== Elobl Elongin B-like, Mus musculus ==

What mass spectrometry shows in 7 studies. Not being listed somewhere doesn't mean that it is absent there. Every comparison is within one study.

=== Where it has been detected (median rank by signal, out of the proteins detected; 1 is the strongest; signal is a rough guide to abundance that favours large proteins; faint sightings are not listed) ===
- oocytes and preimplantation embryos  rank 93 of 2600 (1 study)
- full-grown oocytes  rank 130 of 4200 (1 study)
- oocytes  rank 300 of 1300 (4 studies, 180 to 500)
- mini-oocytes  rank 2500 of 6000 (1 study)

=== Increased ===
- oocytes isolated from mouse ovaries | postnatal day 5 vs day 2 | quantified only in P5 (n=6)
- oocytes isolated from mouse ovaries | postnatal day 10 vs day 5 | 1.8x (n=6)
- oocytes isolated from mouse ovaries | postnatal day 15 vs day 10 | 11x (n=6)
- oocytes isolated from mouse ovaries | postnatal day 21 vs day 15 | 1.5x (n=6)

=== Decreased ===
- oocyte-like cells (mini-oocytes) induced in culture from mouse embryonic stem cells vs fully grown oocytes collected from ovaries of mice | 4F mini-oocytes (day 21) vs in vivo fully grown oocytes | 57x (n=3)
- oocyte-like cells (mini-oocytes) induced in culture from mouse embryonic stem cells vs fully grown oocytes collected from ovaries of mice | 8F mini-oocytes (day 21) vs in vivo fully grown oocytes | 47x (n=3)